Proteome of peripheral blood neutrophils from healthy women (rows 1–354 of 2835)

Neutrophils were isolated from fresh EDTA blood of healthy female donors with a neutrophil-optimized density gradient followed by red cell lysis. The donors were sex- and age-matched controls in a study of Behçet's uveitis, an inflammatory eye disease in which neutrophils are thought to be overactive. Proteins were quantified by label-free mass spectrometry.

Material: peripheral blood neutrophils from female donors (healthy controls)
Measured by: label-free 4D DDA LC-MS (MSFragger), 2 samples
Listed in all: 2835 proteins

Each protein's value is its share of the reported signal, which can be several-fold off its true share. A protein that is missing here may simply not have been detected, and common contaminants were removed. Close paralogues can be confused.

symbol	protein id	description	amount (%)
H4C1	P62805	Histone H4	4.2
MPO	P05164	Myeloperoxidase	3.9
S100A9	P06702	Protein S100-A9	3.7
S100A8	P05109	Protein S100-A8	2.7
LTF	P02788	Lactotransferrin	2.7
H2AC11	P0C0S8	Histone H2A type 1	2.6
ACTB	P60709	Actin, cytoplasmic 1	2.2
CTSG	P08311	Cathepsin G	2.1
H3-4	Q16695	Histone H3.1t	1.9
H2BC12	O60814	Histone H2B type 1-K	1.7
ELANE	P08246	Neutrophil elastase	1.4
W8QEY1	W8QEY1	Lactotransferrin	1.2
PRTN3	P24158	Myeloblastin	1.1
ANXA1	P04083	Annexin A1	0.72
AZU1	P20160	Azurocidin	0.69
LYZ	P61626	Lysozyme C	0.66
VIM	P08670	Vimentin	0.65
LCN2	P80188	Neutrophil gelatinase-associated lipocalin	0.63
GAPDH	P04406	Glyceraldehyde-3-phosphate dehydrogenase	0.61
ANXA3	P12429	Annexin A3	0.59
STOM	P27105	Stomatin	0.56
S100A12	P80511	Protein S100-A12	0.55
CAMP	P49913	Cathelicidin antimicrobial peptide	0.53
GCA	P28676	Grancalcin	0.52
DEFA1	P59665	Neutrophil defensin 1	0.49
DYSF	O75923	Dysferlin	0.45
MNDA	P41218	Myeloid cell nuclear differentiation antigen	0.44
BPI	P17213	Bactericidal permeability-increasing protein	0.43
ITGB2	A0A494C0X7	Integrin beta	0.42
H3-7	Q5TEC6	Histone H3-7	0.41
MMP9	P14780	Matrix metalloproteinase-9	0.41
SERPINB1	P30740	Leukocyte elastase inhibitor	0.4
ITGAM	P11215	Integrin alpha-M	0.4
CEACAM8	P31997	Cell adhesion molecule CEACAM8	0.38
RNASE2	P10153	Non-secretory ribonuclease	0.38
MYH9	P35579	Myosin-9	0.35
APMAP	Q9HDC9	Adipocyte plasma membrane-associated protein	0.35
CYBA	P13498	Cytochrome b-245 light chain	0.32
B4E1V0	B4E1V0	cDNA FLJ54839, highly similar to Lactotransferrin	0.32
CD63	P08962	CD63 antigen	0.32
OLFM4	Q6UX06	Olfactomedin-4	0.31
ALOX12	P18054	Polyunsaturated fatty acid lipoxygenase ALOX12	0.29
ANXA6	P08133	Annexin A6	0.28
B7Z992	B7Z992	Gelsolin	0.28
MYL6	P60660	Myosin light polypeptide 6	0.27
UBC	F5H265	Ubiquitin C	0.26
A0A140VJI4	A0A140VJI4	Dolichol-phosphate mannosyltransferase subunit 3	0.26
PFN1	P07737	Profilin-1	0.25
P4HB	P07237	Protein disulfide-isomerase	0.24
HSD17B4	P51659	Peroxisomal multifunctional enzyme type 2	0.24
A8K9E4	A8K9E4	cDNA FLJ76459, highly similar to Homo sapiens matrix metallopeptidase 8 (neutrophil collagenase) (MMP8), mRNA	0.24
GNAI2	P04899	Guanine nucleotide-binding protein G(i) subunit alpha-2	0.23
ACTN1	A0A804HII9	Actinin alpha 1	0.22
ALB	P02768	Albumin	0.22
HBD	P02042	Hemoglobin subunit delta	0.22
TUBA1B	P68363	Tubulin alpha-1B chain	0.21
PTPRC	P08575	Receptor-type tyrosine-protein phosphatase C	0.21
HP	P00738	Haptoglobin	0.21
S100P	P25815	Protein S100-P	0.21
B7Z507	B7Z507	cDNA FLJ51036, highly similar to Matrix metalloproteinase-9 (EC3.4.24.35)	0.21
A0A8I5KW61	A0A8I5KW61	C-X-C motif chemokine	0.2
ANXA11	P50995	Annexin A11	0.2
RAP1A	P62834	Ras-related protein Rap-1A	0.2
CA1	P00915	Carbonic anhydrase 1	0.2
PRDX2	P32119	Peroxiredoxin-2	0.19
CORO1A	P31146	Coronin-1A	0.19
CANX	P27824	Calnexin	0.19
HSP90AA1	P07900	Heat shock protein HSP 90-alpha	0.18
PRG2	P13727	Bone marrow proteoglycan	0.18
FCN1	O00602	Ficolin-1	0.18
H2BC20P	Q6DN03	Putative histone H2B type 2-C	0.18
MSN	P26038	Moesin	0.17
GNB2	P62879	Guanine nucleotide-binding protein G(I)/G(S)/G(T) subunit beta-2	0.17
S100A4	P26447	Protein S100-A4	0.17
FLNA	P21333	Filamin-A	0.17
PKM	P14618	Pyruvate kinase PKM	0.17
ACTR2	P61160	Actin-related protein 2	0.16
CEACAM6	P40199	Cell adhesion molecule CEACAM6	0.16
TKT	P29401	Transketolase	0.15
HSPA5	P11021	Endoplasmic reticulum chaperone BiP	0.15
PADI4	Q9UM07	Protein-arginine deiminase type-4	0.15
CALR	P27797	Calreticulin	0.15
CAT	P04040	Catalase	0.15
MYL12A	J3QRS3	Myosin light chain 12A	0.15
SERPINA1	P01009	Alpha-1-antitrypsin	0.15
TMSB4X	P62328	Thymosin beta-4	0.14
ANXA5	P08758	Annexin A5	0.14
PLBD1	Q6P4A8	Phospholipase B-like 1	0.14
ATP5F1B	P06576	ATP synthase F(1) complex subunit beta, mitochondrial	0.14
PDIA3	P30101	Protein disulfide-isomerase A3	0.14
TUBB	P07437	Tubulin beta chain	0.14
EPB42	P16452	Protein 4.2	0.14
S100A6	P06703	Protein S100-A6	0.14
TPM3	A0A0S2Z4G4	Tropomyosin 3 isoform 1	0.14
ACTR3	P61158	Actin-related protein 3	0.14
BASP1	P80723	Brain acid soluble protein 1	0.13
PPIB	P23284	Peptidyl-prolyl cis-trans isomerase B	0.13
ARPC2	O15144	Actin-related protein 2/3 complex subunit 2	0.13
RTN3	O95197	Reticulon-3	0.13
THBS1	P07996	Thrombospondin-1	0.13
CYBB	P04839	NADPH oxidase 2	0.13
CPNE3	O75131	Copine-3	0.12
LAMP2	P13473	Lysosome-associated membrane glycoprotein 2	0.12
VAT1	Q99536	Synaptic vesicle membrane protein VAT-1 homolog	0.12
ENO1	P06733	Alpha-enolase	0.12
SLC25A10	F6RGN5	Solute carrier family 25 member 10	0.12
RAB11B	Q15907	Ras-related protein Rab-11B	0.12
ICAM3	P32942	Intercellular adhesion molecule 3	0.12
CAP1	D3DPU2	Adenylyl cyclase-associated protein	0.12
ARPC1B	O15143	Actin-related protein 2/3 complex subunit 1B	0.12
BST1	Q10588	ADP-ribosyl cyclase/cyclic ADP-ribose hydrolase 2	0.11
FCGR3B	O75015	Low affinity immunoglobulin gamma Fc region receptor III-B	0.11
LCP1	P13796	Plastin-2	0.11
SOD2	P04179	Superoxide dismutase [Mn], mitochondrial	0.11
A0A650F0N3	A0A650F0N3	Beta-globin	0.11
H1-4	P10412	Histone H1.4	0.11
HSPA8	P11142	Heat shock cognate 71 kDa protein	0.11
PRDX5	P30044	Peroxiredoxin-5, mitochondrial	0.1
ANXA4	P09525	Annexin A4	0.1
LDHA	P00338	L-lactate dehydrogenase A chain	0.1
RAB1A	P62820	Ras-related protein Rab-1A	0.1
ALOX5AP	P20292	Arachidonate 5-lipoxygenase-activating protein	0.1
HSPA1A	P0DMV8	Heat shock 70 kDa protein 1A	0.1
ARPC5	O15511	Actin-related protein 2/3 complex subunit 5	0.1
YWHAZ	P63104	14-3-3 protein zeta/delta	0.1
SLC4A2	P04920	Anion exchange protein 2	0.1
VNN2	O95498	Pantetheine hydrolase VNN2	0.099
SPTA1	P02549	Spectrin alpha chain, erythrocytic 1	0.097
HLA-C	P10321	HLA class I histocompatibility antigen, C alpha chain	0.095
RETN	Q9HD89	Resistin	0.095
GYG1	P46976	Glycogenin-1	0.094
CD177	Q1T7A3	CD177	0.093
GLIPR2	Q9H4G4	Golgi-associated plant pathogenesis-related protein 1	0.093
MCEMP1	Q8IX19	Mast cell-expressed membrane protein 1	0.092
ANK1	P16157	Ankyrin-1	0.09
ARHGDIB	P52566	Rho GDP-dissociation inhibitor 2	0.088
CAPZB	P47756	F-actin-capping protein subunit beta	0.087
SPTB	P11277	Spectrin beta chain, erythrocytic	0.087
HSPE1	P61604	10 kDa heat shock protein, mitochondrial	0.087
GPI	P06744	Glucose-6-phosphate isomerase	0.087
HSP90B1	P14625	Endoplasmin	0.087
ATP5F1A	P25705	ATP synthase F(1) complex subunit alpha, mitochondrial	0.086
FLOT2	Q14254	Flotillin-2	0.086
SLC44A2	A0A024R798	Choline transporter-like protein	0.086
FLOT1	O75955	Flotillin-1	0.083
RAC2	P15153	Ras-related C3 botulinum toxin substrate 2	0.083
ORM1	P02763	Alpha-1-acid glycoprotein 1	0.083
ACTN4	O43707	Alpha-actinin-4	0.083
ITGA2B	P08514	Integrin alpha-IIb	0.082
PSMA6	P60900	Proteasome subunit alpha type-6	0.082
TSPO	P30536	Translocator protein	0.082
PSMA7	O14818	Proteasome subunit alpha type-7	0.081
FCGR3A	P08637	Low affinity immunoglobulin gamma Fc region receptor III-A	0.081
SLK	Q9H2G2	STE20-like serine/threonine-protein kinase	0.079
ALDOA	P04075	Fructose-bisphosphate aldolase A	0.077
FGA	P02671	Fibrinogen alpha chain	0.077
APOA1	P02647	Apolipoprotein A-I	0.077
HSP90AB1	P08238	Heat shock protein HSP 90-beta	0.076
PRDX6	P30041	Peroxiredoxin-6	0.076
PIP4K2A	P48426	Phosphatidylinositol 5-phosphate 4-kinase type-2 alpha	0.076
SLC2A3	P11169	Solute carrier family 2, facilitated glucose transporter member 3	0.075
SLC2A1	P11166	Solute carrier family 2, facilitated glucose transporter member 1	0.075
HMGB2	P26583	High mobility group protein B2	0.075
LAMP1	P11279	Lysosome-associated membrane glycoprotein 1	0.074
RAB5C	P51148	Ras-related protein Rab-5C	0.073
AK2	P54819	Adenylate kinase 2, mitochondrial	0.073
GANAB	Q14697	Neutral alpha-glucosidase AB	0.072
CALM1	P0DP23	Calmodulin-1	0.072
ERP29	P30040	Endoplasmic reticulum resident protein 29	0.072
PGD	P52209	6-phosphogluconate dehydrogenase, decarboxylating	0.072
PYGL	P06737	Glycogen phosphorylase, liver form	0.071
RAB14	P61106	Ras-related protein Rab-14	0.071
SPTBN1	Q01082	Spectrin beta chain, non-erythrocytic 1	0.07
DOCK2	Q92608	Dedicator of cytokinesis protein 2	0.069
FGG	P02679	Fibrinogen gamma chain	0.069
MGAM	O43451	Maltase-glucoamylase	0.069
ARPC4	P59998	Actin-related protein 2/3 complex subunit 4	0.069
PRDX3	P30048	Thioredoxin-dependent peroxide reductase, mitochondrial	0.069
TLN1	Q9Y490	Talin-1	0.068
SIRPA	P78324	Tyrosine-protein phosphatase non-receptor type substrate 1	0.068
RALB	P11234	Ras-related protein Ral-B	0.068
HNRNPK	A0A994J4E9	Heterogeneous nuclear ribonucleoprotein K	0.067
CD47	Q08722	Leukocyte surface antigen CD47	0.067
CFL1	P23528	Cofilin-1	0.067
ANPEP	P15144	Aminopeptidase N	0.067
EHD1	Q9H4M9	EH domain-containing protein 1	0.066
PECR	Q9BY49	Peroxisomal trans-2-enoyl-CoA reductase	0.066
UGP2	Q16851	UTP--glucose-1-phosphate uridylyltransferase	0.066
H2AC21	Q8IUE6	Histone H2A type 2-B	0.066
PSMA1	P25786	Proteasome subunit alpha type-1	0.065
B4DJQ5	B4DJQ5	Glucosidase 2 subunit beta	0.065
BPI'	A2NX48	Bactericidal permeability-increasing protein	0.065
TALDO1	P37837	Transaldolase	0.065
CYP4F3	Q08477	Cytochrome P450 4F3	0.064
CEACAM1	P13688	Cell adhesion molecule CEACAM1	0.064
CNOT1	A5YKK6	CCR4-NOT transcription complex subunit 1	0.064
PSMA5	P28066	Proteasome subunit alpha type-5	0.063
S100A11	P31949	Protein S100-A11	0.063
VCP	P55072	Transitional endoplasmic reticulum ATPase	0.062
PTPRJ	A0A8V8TP51	protein-tyrosine-phosphatase	0.061
CHI3L1	P36222	Chitinase-3-like protein 1	0.061
LMNB1	P20700	Lamin-B1	0.061
ANXA7	P20073	Annexin A7	0.061
HSPD1	P10809	60 kDa heat shock protein, mitochondrial	0.061
SQOR	Q9Y6N5	Sulfide:quinone oxidoreductase, mitochondrial	0.061
IDH2	P48735	Isocitrate dehydrogenase [NADP], mitochondrial	0.061
EEF1A1	P68104	Elongation factor 1-alpha 1	0.06
FGB	P02675	Fibrinogen beta chain	0.06
HBG1	D9YZU8	Globin B1	0.06
EPB41	P11171	Protein 4.1	0.06
PSMA3	P25788	Proteasome subunit alpha type-3	0.059
MACROH2A1	O75367	Core histone macro-H2A.1	0.059
PSMB4	P28070	Proteasome subunit beta type-4	0.059
CAPZA1	P52907	F-actin-capping protein subunit alpha-1	0.059
ARPC3	O15145	Actin-related protein 2/3 complex subunit 3	0.059
BLVRB	P30043	Flavin reductase (NADPH)	0.059
A0A140VKE1	A0A140VKE1	UTP--glucose-1-phosphate uridylyltransferase	0.059
TMPO	P42167	Lamina-associated polypeptide 2, isoforms beta/gamma	0.057
YWHAB	P31946	14-3-3 protein beta/alpha	0.056
NAMPT	P43490	Nicotinamide phosphoribosyltransferase	0.056
CTBS	Q01459	Di-N-acetylchitobiase	0.056
FTL	P02792	Ferritin light chain	0.056
TTN	Q8WZ42	Titin	0.055
MDH2	Q6FHZ0	Malate dehydrogenase	0.054
CDC42	P60953	Cell division control protein 42 homolog	0.054
ITGB3	P05106	Integrin beta-3	0.053
IQGAP1	P46940	Ras GTPase-activating-like protein IQGAP1	0.053
SRI	P30626	Sorcin	0.053
ARL8A	Q96BM9	ADP-ribosylation factor-like protein 8A	0.053
PLSCR1	O15162	Phospholipid scramblase 1	0.053
COX5B	P10606	Cytochrome c oxidase subunit 5B, mitochondrial	0.053
TMEM30A	Q9NV96	Cell cycle control protein 50A	0.053
TOR1AIP1	Q5JTV8	Torsin-1A-interacting protein 1	0.053
RAB1B	Q9H0U4	Ras-related protein Rab-1B	0.052
DDOST	P39656	Dolichyl-diphosphooligosaccharide--protein glycosyltransferase 48 kDa subunit	0.052
LDHB	P07195	L-lactate dehydrogenase B chain	0.052
PGK1	P00558	Phosphoglycerate kinase 1	0.052
A6XND9	A6XND9	Beta-2-microglobulin	0.052
TXN	P10599	Thioredoxin	0.052
PSME1	Q06323	Proteasome activator complex subunit 1	0.052
ALOX5	P09917	Polyunsaturated fatty acid 5-lipoxygenase	0.052
ATP6V0C	H3BNI4	V-type proton ATPase proteolipid subunit	0.052
ATP2A3	Q93084	Sarcoplasmic/endoplasmic reticulum calcium ATPase 3	0.052
CCT8	P50990	T-complex protein 1 subunit theta	0.051
RAB27A	P51159	Ras-related protein Rab-27A	0.051
SDCBP	O00560	Syntenin-1	0.051
RHOG	P84095	Rho-related GTP-binding protein RhoG	0.051
FCAR	P24071	Immunoglobulin alpha Fc receptor	0.05
B2RCX0	B2RCX0	cDNA, FLJ96345, Homo sapiens SET translocation (myeloid leukemia-associated) (SET),mRNA	0.05
CTSS	P25774	Cathepsin S	0.05
IMMT	Q16891	MICOS complex subunit MIC60	0.049
COX4I1	P13073	Cytochrome c oxidase subunit 4 isoform 1, mitochondrial	0.049
PPIA	P62937	Peptidyl-prolyl cis-trans isomerase A	0.049
A8K0B6	A8K0B6	ceramidase	0.049
CA2	P00918	Carbonic anhydrase 2	0.048
TPP1	O14773	Tripeptidyl-peptidase 1	0.048
LMAN2	Q12907	Vesicular integral-membrane protein VIP36	0.048
ADD1	P35611	Alpha-adducin	0.048
PDIA6	Q15084	Protein disulfide-isomerase A6	0.047
MMP8	P22894	Neutrophil collagenase	0.047
VCL	P18206	Vinculin	0.047
G6PD	P11413	Glucose-6-phosphate 1-dehydrogenase	0.047
PSMB1	P20618	Proteasome subunit beta type-1	0.047
CA4	P22748	Carbonic anhydrase 4	0.047
WBP2	Q969T9	WW domain-binding protein 2	0.047
CLTC	Q00610	Clathrin heavy chain 1	0.047
H2AZ1	P0C0S5	Histone H2A.Z	0.046
PTX3	P26022	Pentraxin-related protein PTX3	0.046
CYB5R3	P00387	NADH-cytochrome b5 reductase 3	0.046
HADHA	P40939	Trifunctional enzyme subunit alpha, mitochondrial	0.046
RPN1	P04843	Dolichyl-diphosphooligosaccharide--protein glycosyltransferase subunit 1	0.046
RTN4	Q9NQC3	Reticulon-4	0.046
TUBB4B	P68371	Tubulin beta-4B chain	0.045
CPNE1	Q99829	Copine-1	0.044
SUB1	P53999	Activated RNA polymerase II transcriptional coactivator p15	0.044
MVP	Q14764	Major vault protein	0.043
ROCK1	Q13464	Rho-associated protein kinase 1	0.043
IFITM2	Q6IBB0	IFITM2 protein	0.043
VNN1	O95497	Pantetheinase	0.043
CTSZ	Q9UBR2	Cathepsin Z	0.043
GGH	Q92820	Gamma-glutamyl hydrolase	0.043
CS	O75390	Citrate synthase, mitochondrial	0.042
NCF2	A0A024R936	Neutrophil cytosolic factor 2 (65kDa, chronic granulomatous disease, autosomal 2), isoform CRA_a	0.042
RAB31	Q13636	Ras-related protein Rab-31	0.042
GMFG	O60234	Glia maturation factor gamma	0.042
ATP5F1D	P30049	ATP synthase F(1) complex subunit delta, mitochondrial	0.042
TCP1	P17987	T-complex protein 1 subunit alpha	0.042
ERO1A	Q96HE7	ERO1-like protein alpha	0.041
SPARC	P09486	SPARC	0.041
NME1	P15531	Nucleoside diphosphate kinase A	0.041
RPL13A	P40429	Large ribosomal subunit protein uL13	0.041
PREX1	Q8TCU6	Phosphatidylinositol 3,4,5-trisphosphate-dependent Rac exchanger 1 protein	0.041
HNRNPH1	P31943	Heterogeneous nuclear ribonucleoprotein H	0.041
H1-5	P16401	Histone H1.5	0.041
HNRNPA2B1	P22626	Heterogeneous nuclear ribonucleoproteins A2/B1	0.04
PSMB9	A2ACR1	Proteasome subunit beta	0.04
LSP1	P33241	Lymphocyte-specific protein 1	0.039
HSD17B11	Q8NBQ5	Estradiol 17-beta-dehydrogenase 11	0.039
COII	C5H6M8	Cytochrome c oxidase subunit 2	0.039
MME	P08473	Neprilysin	0.039
CD53	P19397	Leukocyte surface antigen CD53	0.039
ERLIN1	O75477	Erlin-1	0.039
NIPSNAP3A	Q9UFN0	Protein NipSnap homolog 3A	0.039
CENPB	P07199	Major centromere autoantigen B	0.039
CCT6A	P40227	T-complex protein 1 subunit zeta	0.039
SLC25A5	P05141	ADP/ATP translocase 2	0.039
PSMB8	P28062	Proteasome subunit beta type-8	0.039
RAN	P62826	GTP-binding nuclear protein Ran	0.039
HK3	P52790	Hexokinase-3	0.038
PGAM1	P18669	Phosphoglycerate mutase 1	0.038
VAMP8	Q9BV40	Vesicle-associated membrane protein 8	0.038
CTSC	P53634	Dipeptidyl peptidase 1	0.038
NCF1	P14598	Neutrophil cytosol factor 1	0.038
PPP1CA	P62136	Serine/threonine-protein phosphatase PP1-alpha catalytic subunit	0.037
ACT	Q562Z4	Actin-like protein	0.037
RAB7A	P51149	Ras-related protein Rab-7a	0.037
CCT2	P78371	T-complex protein 1 subunit beta	0.037
HSD17B12	Q53GQ0	Very-long-chain 3-oxoacyl-CoA reductase	0.037
TUBA4A	P68366	Tubulin alpha-4A chain	0.036
PDIA4	P13667	Protein disulfide-isomerase A4	0.036
HNRNPM	P52272	Heterogeneous nuclear ribonucleoprotein M	0.036
RPN2	P04844	Dolichyl-diphosphooligosaccharide--protein glycosyltransferase subunit 2	0.036
TPI1	P60174	Triosephosphate isomerase	0.036
TPM1	A0A024R5W6	Tropomyosin 1 (Alpha), isoform CRA_a	0.036
ACSL1	P33121	Long-chain-fatty-acid--CoA ligase 1	0.036
RAP2B	P61225	Ras-related protein Rap-2b	0.036
DHRS7	Q9Y394	Dehydrogenase/reductase SDR family member 7	0.036
UNC13D	Q70J99	Protein unc-13 homolog D	0.036
PTPN6	P29350	Tyrosine-protein phosphatase non-receptor type 6	0.036
CCT3	P49368	T-complex protein 1 subunit gamma	0.036
RAB21	Q9UL25	Ras-related protein Rab-21	0.035
CLEC12A	Q5QGZ9	C-type lectin domain family 12 member A	0.035
PSMB2	P49721	Proteasome subunit beta type-2	0.035
CTSD	P07339	Cathepsin D	0.035
CAPN1	P07384	Calpain-1 catalytic subunit	0.035
ARF3	P61204	ADP-ribosylation factor 3	0.035
COPS7B	Q9H9Q2	COP9 signalosome complex subunit 7b	0.034
GSTK1	Q9Y2Q3	Glutathione S-transferase kappa 1	0.034
CCT7	Q99832	T-complex protein 1 subunit eta	0.034
PNP	P00491	Purine nucleoside phosphorylase	0.034
GSTP1	P09211	Glutathione S-transferase P	0.034
ATP6V1A	P38606	V-type proton ATPase catalytic subunit A	0.034
TPM4	P67936	Tropomyosin alpha-4 chain	0.034
VSIR	Q9H7M9	V-type immunoglobulin domain-containing suppressor of T-cell activation	0.034
SNRPD3	P62318	Small nuclear ribonucleoprotein Sm D3	0.034
RPS18	P62269	Small ribosomal subunit protein uS13	0.034
ZFR	Q96KR1	Zinc finger RNA-binding protein	0.034
TUFM	P49411	Elongation factor Tu, mitochondrial	0.033
STOML2	Q9UJZ1	Stomatin-like protein 2, mitochondrial	0.033
ACADVL	P49748	Very long-chain specific acyl-CoA dehydrogenase, mitochondrial	0.033
ANP32A	P39687	Acidic leucine-rich nuclear phosphoprotein 32 family member A	0.033
RAB8B	Q92930	Ras-related protein Rab-8B	0.033
CD44	P16070	CD44 antigen	0.033
PHB2	Q99623	Prohibitin-2	0.033

Granule proteins dominate the list, including myeloperoxidase, cathepsin G, neutrophil elastase, proteinase 3, azurocidin and lactotransferrin, together with the calprotectin subunits S100A8 and S100A9 and abundant histones. Non-secretory ribonuclease (eosinophil-derived neurotoxin) and the platelet lipoxygenase ALOX12 point to some eosinophils and platelets in the preparation.